# TG 18:1_18:2_22:5

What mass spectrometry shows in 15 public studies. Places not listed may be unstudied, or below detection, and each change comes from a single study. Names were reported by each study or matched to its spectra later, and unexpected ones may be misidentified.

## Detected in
• liver (Mus musculus)  3 studies
• heart (Mus musculus)  2 studies
• skeletal muscle (Danio rerio)  1 study
• whole body (Haemonchus contortus)  1 study
• blood plasma (Homo sapiens)  1 study
• bone (Homo sapiens)  1 study
• U2OS cells (Homo sapiens)  1 study
• blood (Homo sapiens)  1 study
• white adipose tissue (Homo sapiens)  1 study
• adrenal gland (Mus musculus)  1 study
• kidney (Mus musculus)  1 study
• skeletal muscle (Mus musculus)  1 study
• testis (Mus musculus)  1 study
• white adipose tissue (Mus musculus)  1 study
• mPDAC1 cells (Mus musculus)  1 study
• pancreatic cancer cells (Mus musculus)  1 study
• brain (Mus musculus)  1 study

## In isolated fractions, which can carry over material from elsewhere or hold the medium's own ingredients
• heart, mitochondria (Mus musculus)  1 study
• skeletal muscle, mitochondria (Mus musculus)  1 study
• blood plasma, lipoprotein fractions (Mus musculus)  1 study

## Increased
• liver of female fat-1 transgenic mice fed a high-fat diet; ethanol binge (5 g/kg, 9 h) vs saline, fat-1 mice on a high-fat diet: 1.7-fold (n=7)
• mouse pancreatic ductal adenocarcinoma mPDAC1 cells cultured in tumor interstitial fluid medium (TIFM); alpha-eleostearic acid (50 uM, 24 h) vs vehicle, in TIFM: 3.3-fold (n=3)
• mouse pancreatic ductal adenocarcinoma mPDAC1 cells cultured in TIFM supplemented with arginine (1.149 mM); alpha-eleostearic acid (50 uM, 24 h) vs vehicle, in TIFM plus arginine: 2.7-fold (n=3)
• mouse mPDAC1 pancreatic cancer cells cultured in TIFM (tumor interstitial fluid medium); tung oil-BSA vs fatty acid-free BSA, cells in TIFM: 1.5-fold (n=3)
• human U2OS osteosarcoma cells expressing Dmr-PERK; dimerizer (8 h) vs untreated: 2.3-fold (n=3)
• human U2OS osteosarcoma cells expressing Dmr-PERK; dimerizer (24 h) vs untreated: 3.8-fold (n=3)

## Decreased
• KrasG12D; Trp53-null mouse pancreatic ductal adenocarcinoma cells (mPDAC1) cultured in RPMI-1640; lipid-depleted vs lipid-replete serum, in RPMI: 3.3-fold (n=3)
• KrasG12D; Trp53-null mouse pancreatic ductal adenocarcinoma cells (mPDAC1) cultured in TIFM; lipid-depleted vs lipid-replete serum, in TIFM: 33-fold (n=3)
• KrasG12D; Trp53-null mouse pancreatic ductal adenocarcinoma cells (mPDAC1) cultured in TIFM supplemented with 1.149 mM arginine; lipid-depleted vs lipid-replete serum, in TIFM + arginine: 8.4-fold (n=3)